Saccharomyces cerevisiae KSH1 (Protein Kish)

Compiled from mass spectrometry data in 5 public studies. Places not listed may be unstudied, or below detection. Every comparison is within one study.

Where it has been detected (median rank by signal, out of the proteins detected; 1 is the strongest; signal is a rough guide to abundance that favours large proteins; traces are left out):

• cultured cells [#2200 of 3900 (3 studies, 1200 to 2600)]

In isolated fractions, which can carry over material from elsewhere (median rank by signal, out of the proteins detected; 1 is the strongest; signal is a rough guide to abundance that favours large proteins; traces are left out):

• cultured cells, nucleus [#930 of 3300 (1 study)]

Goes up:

• ethanol vs glucose as carbon source, wild type, in Saccharomyces cerevisiae cells: 1.7× (n=4)